**Mouse heart compared with skeletal muscle: tissue proteome (rows 1–210 of 421)**

Heart and skeletal muscle from mice were compared by tandem mass tag labelling. Both are striated muscles, but they use distinct isoforms of many contractile and calcium-handling proteins. Heart also relies more heavily on oxidative metabolism, whereas many mouse skeletal muscles are dominated by fast glycolytic fibres.

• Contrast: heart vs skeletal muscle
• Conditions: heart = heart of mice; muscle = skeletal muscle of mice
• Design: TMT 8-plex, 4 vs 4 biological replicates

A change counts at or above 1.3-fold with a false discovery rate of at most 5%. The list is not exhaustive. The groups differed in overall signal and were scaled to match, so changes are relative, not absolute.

Of 1323 proteins compared, 213 were higher and 208 lower in “heart” than in “muscle”.

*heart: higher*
gene name	accession	factor	same direction in
Tnnc1	P19123	16×	3/3
Csrp3	P50462	8.8×	4/4
Myl2	P51667	8×	4/4
Flnc	Q8VHX6	7.9×	4/4
Myl3	P09542	6.4×	4/4
Mb	P04247	5.8×	4/4
Fhl2	O70433	4.5×	4/4
Casq2	O09161	4.4×	4/4
Idh2	P54071	4.4×	4/4
Hba	P01942	4×	4/4
Mybpc3	O70468	3.9×	4/4
Myh6	Q02566	3.9×	4/4
Tnni3	P48787	3.7×	4/4
Fabp4	P04117	3.6×	4/4
Ckap5	A2AGT5	3.5×	4/4
Myl7	Q9QVP4	3.5×	4/4
Clybl	Q8R4N0	3.3×	4/4
Tnnt2	P50752	3.3×	4/4
Myoz2	Q9JJW5	3.3×	4/4
Hbb-b1	P02088	3.2×	4/4
Atp5pd	Q9DCX2	3.2×	4/4
Myl4	P09541	3×	4/4
Uqcrq	Q9CQ69	3×	4/4
Hadhb	Q99JY0	3×	4/4
Decr1	Q9CQ62	3×	4/4
Etfdh	Q921G7	3×	4/4
Cox5b	P19536	2.8×	4/4
Hspb1	P14602	2.7×	4/4
Hadha	Q8BMS1	2.7×	4/4
Gatd3	Q9D172	2.6×	4/4
Cox6c	Q9CPQ1	2.6×	4/4
Ndufa13	Q9ERS2	2.6×	4/4
Atp5f1d	Q9D3D9	2.6×	4/4
Acadm	P45952	2.6×	4/4
Slc4a1	P04919	2.5×	4/4
Atp5mf	P56135	2.5×	4/4
Psd3	Q2PFD7	2.5×	3/3
Acyp1	P56376	2.5×	4/4
Atp5mk	Q78IK2	2.4×	4/4
Etfa	Q99LC5	2.4×	4/4
Uqcrb	Q9D855	2.4×	4/4
Cox5a	P12787	2.4×	4/4
Acot2/Acot1	Q9QYR9	2.4×	4/4
Ndufb6	Q3UIU2	2.3×	4/4
Acaa2	Q8BWT1	2.3×	4/4
Ndufb10	Q9DCS9	2.3×	4/4
Atp5f1b	P56480	2.2×	4/4
Cox4i1	P19783	2.2×	4/4
Set	Q9EQU5	2.2×	4/4
Atp5f1a	Q03265	2.2×	4/4
Ndufa12	Q7TMF3	2.2×	4/4
Crip2	Q9DCT8	2.2×	4/4
Ndufs1	Q91VD9	2.2×	4/4
Hadh	Q61425	2.1×	4/4
Acadvl	P50544	2.1×	4/4
Apoa2	P09813	2.1×	4/4
Ehd4	Q9EQP2	2.1×	3/3
Rpl36	P47964	2.1×	4/4
Acadl	P51174	2.1×	4/4
Ckmt2	Q6P8J7	2.1×	4/4
Mtco2	P00405	2.1×	4/4
Sdhb	Q9CQA3	2.1×	4/4
Atp5pf	P97450	2.1×	4/4
Ncdn	Q9Z0E0	2.1×	4/4
Acot13	Q9CQR4	2.1×	4/4
Atp5po	Q9DB20	2.1×	4/4
Prdx2	Q61171	2.1×	4/4
Chchd3	Q9CRB9	2.1×	4/4
Eci1	P42125	2.1×	4/4
Anxa3	O35639	2×	3/3
Acat1	Q8QZT1	2×	4/4
Atp5f1c	Q91VR2	2×	4/4
Ndufa7	Q9Z1P6	2×	4/4
Mdh1	P14152	2×	4/4
Ndufs7	Q9DC70	2×	4/4
Pdhb	Q9D051	2×	4/4
Atp5pb	Q9CQQ7	2×	4/4
Serpina3k	P07759	2×	4/4
Dlst	Q9D2G2	2×	4/4
Camk2a	P11798	2×	4/4
Hsdl2	Q2TPA8	1.9×	4/4
Ndufs5	Q99LY9	1.9×	4/4
Ndufa8	Q9DCJ5	1.9×	4/4
Ndufs2	Q91WD5	1.9×	4/4
Sod2	P09671	1.9×	4/4
Cpt2	P52825	1.9×	4/4
Ndufa2	Q9CQ75	1.9×	4/4
Actn1	Q7TPR4	1.9×	4/4
Dld	O08749	1.9×	4/4
Nipsnap2	O55126	1.9×	4/4
Ttr	P07309	1.9×	4/4
Cox7a1	P56392	1.9×	4/4
Alb	P07724	1.9×	4/4
Cox6b1	P56391	1.9×	4/4
Oxct1	Q9D0K2	1.9×	4/4
Uqcrc2	Q9DB77	1.9×	4/4
Uqcrc1	Q9CZ13	1.9×	4/4
Septin4	P28661	1.9×	4/4
Ldhb	P16125	1.9×	4/4
Cyc1	Q9D0M3	1.9×	4/4
Nipsnap1	O55125	1.8×	4/4
Snrpg	P62309	1.8×	3/3
Arl3	Q9WUL7	1.8×	4/4
Sumo2/Sumo3	P61957	1.8×	4/4
Cryab	P23927	1.8×	4/4

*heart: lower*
symbol	accession	factor	same direction in
Tnni2	P13412	29×	4/4
Ryr1	E9PZQ0	28×	4/4
Myl1	P05977	21×	4/4
Tnnc2	P20801	19×	4/4
Pvalb	P32848	18×	4/4
Myh4	Q5SX39	18×	4/4
Myl11	P97457	16×	4/4
Tpm2	P58774	16×	4/4
Atp2a1	Q8R429	13×	4/4
Col1a1	P11087	12×	4/4
Myh7	Q91Z83	11×	3/3
Casq1	O09165	11×	4/4
Ckm	P07310	8.9×	4/4
Actn3	O88990	8.5×	4/4
Mybpc2	Q5XKE0	8.1×	4/4
Myh3	P13541	7.1×	4/4
Col3a1	P08121	6.8×	4/4
Myh1	Q5SX40	6.6×	4/4
Myh8	P13542	6.4×	4/4
Col1a2	Q01149	6.2×	4/4
Ldha	P06151	5.9×	4/4
Tnnt3	Q9QZ47	5.2×	4/4
Synpo2	Q91YE8	5×	4/4
Atp6v1c1	Q9Z1G3	4.9×	4/4
Dhx9	O70133	4.8×	4/4
Aldoa	P05064	4.8×	4/4
Carnmt1	Q80UY1	4.8×	3/3
Ampd1/Ampd3	Q3V1D3	4.8×	4/4
Eno3	P21550	4.5×	4/4
Sub1	P11031	4.2×	4/4
Ca3	P16015	4.1×	4/4
Myot	Q9JIF9	4×	2/2
Pgam2	O70250	3.9×	4/4
Myoz1	Q9JK37	3.9×	4/4
Pygm	Q9WUB3	3.9×	4/4
Apex1	P28352	3.7×	4/4
Fhl1	P97447	3.6×	4/4
Rab18	P35293	3.6×	4/4
Pgm1	Q9D0F9	3.5×	4/4
Lamb1	P02469	3.5×	4/4
Gprc5a	Q8BHL4	3.4×	4/4
Tmt1b	Q9DD20	3.4×	4/4
Arrb1	Q8BWG8	3.4×	4/4
Tpm3	P21107	3.3×	4/4
Limd2	Q8BGB5	3.3×	4/4
Rdh7	O88451	3.2×	4/4
Ndufb7	Q9CR61	3.1×	4/4
Ak1	Q9R0Y5	3.1×	4/4
Syt2	P46097	3×	4/4
Zyx	Q62523	3×	4/4
Kars1	Q99MN1	3×	4/4
Tpi1	P17751	2.8×	4/4
Pdlim1	O70400	2.8×	3/3
Bcap31	Q61335	2.8×	4/4
Pa2g4	P50580	2.8×	4/4
Srsf2	Q62093	2.7×	4/4
Slc8a1	P70414	2.7×	4/4
Obscn	A2AAJ9	2.7×	4/4
Ttn	A2ASS6	2.6×	4/4
Gapdh	P16858	2.6×	4/4
Pkm	P52480	2.6×	4/4
Eif2s2	Q99L45	2.6×	4/4
Picalm	Q7M6Y3	2.5×	4/4
Hdlbp	Q8VDJ3	2.5×	3/3
Tpm1	P58771	2.5×	4/4
Pfkm	P47857	2.5×	4/4
Madd	Q80U28	2.5×	2/2
Map4	P27546	2.4×	4/4
Mavs	Q8VCF0	2.4×	4/4
Calm3/Calm2/Calm1	P0DP28	2.4×	4/4
Gng12	Q9DAS9	2.4×	4/4
Dnajb11	Q99KV1	2.4×	3/3
Cfl2	P45591	2.4×	4/4
Gpd1	P13707	2.4×	4/4
Acat2	Q8CAY6	2.4×	4/4
Gnaq	P21279	2.4×	4/4
Gls	D3Z7P3	2.4×	4/4
Pml	Q60953	2.4×	2/2
Gars1	Q9CZD3	2.3×	3/3
Tomm70	Q9CZW5	2.3×	4/4
Eprs1	Q8CGC7	2.3×	4/4
Ptprz1	B9EKR1	2.3×	3/3
Cntn1	P12960	2.3×	4/4
Rps5	P97461	2.2×	4/4
Tsn	Q62348	2.2×	4/4
Actc1/Acta2/Actg2	P68033	2.2×	4/4
Palm	Q9Z0P4	2.2×	4/4
Rcsd1	Q3UZA1	2.2×	4/4
Cenpv	Q9CXS4	2.2×	3/3
Abi1/Abi2	Q8CBW3	2.2×	2/2
Rps27a	P62983	2.1×	4/4
Coro7	Q9D2V7	2.1×	3/3
Rbm3	O89086	2.1×	4/4
Lap3	Q9CPY7	2.1×	4/4
Blmh	Q8R016	2.1×	4/4
B2m	P01887	2.1×	3/3
Wars1	P32921	2.1×	4/4
Rpsa	P14206	2.1×	4/4
Rpl38	Q9JJI8	2.1×	4/4
Ephx1	Q9D379	2.1×	4/4
Matr3	Q8K310	2×	4/4
Marcks	P26645	2×	4/4
Rcc2	Q8BK67	2×	4/4
Acta1	P68134	2×	4/4
Rps18	P62270	2×	4/4

Cardiac isoforms (troponin C1, cardiac troponins I and T, Myh6, Myl2, Myl3, cardiac myosin-binding protein C, calsequestrin-2) are higher in heart. Skeletal and fast-fibre isoforms (Tnni2, Tnnc2, Myh4, Atp2a1, Ryr1, parvalbumin) and glycolytic enzymes are higher in skeletal muscle, which matches its fast, glycolytic character. Hemoglobin is higher in heart, reflecting blood content, while type I and III collagens are higher in skeletal muscle, likely from attached connective tissue.